**PP_3415, Transcriptional regulator, LacI family in Pseudomonas putida**

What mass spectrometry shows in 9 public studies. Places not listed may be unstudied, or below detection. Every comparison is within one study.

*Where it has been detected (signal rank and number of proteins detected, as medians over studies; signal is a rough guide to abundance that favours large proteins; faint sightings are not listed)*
- cultured cells | rank 1100 of 2100 (8 studies, middle half 900 to 1300)

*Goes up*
- 30 mM NaF vs no NaF in PP_3125 deletion — Pseudomonas putida KT2440 cells in early exponential growth — 2.8-fold (n=3)
- 0.2 mM NaF vs no NaF in crcB deletion — Pseudomonas putida KT2440 cells in early exponential growth — 2-fold (n=3)

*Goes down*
- CRISPRi PP_0368+PP_0812+PP_4189 vs control strain — Pseudomonas putida KT2440 CRISPRi strains engineered for isoprenol production — 2.3-fold (n=3)
- CRISPRi PP_0812+PP_0813+PP_1317 vs control strain — Pseudomonas putida KT2440 CRISPRi strains engineered for isoprenol production — 1.6-fold (n=3)
- CRISPRi PP_0812+PP_0813+PP_4189 vs control strain — Pseudomonas putida KT2440 CRISPRi strains engineered for isoprenol production — 1.8-fold (n=3)
- CRISPRi PP_0812+PP_0813 vs control strain — Pseudomonas putida KT2440 CRISPRi strains engineered for isoprenol production — 2.2-fold (n=3); this study has 2 more such comparisons
- acetate vs glucose as sole carbon source — rhamnolipid-producing Pseudomonas putida JAG1 (KT2440 derivative) cells grown in M9 mineral medium — 3.6-fold (n=5)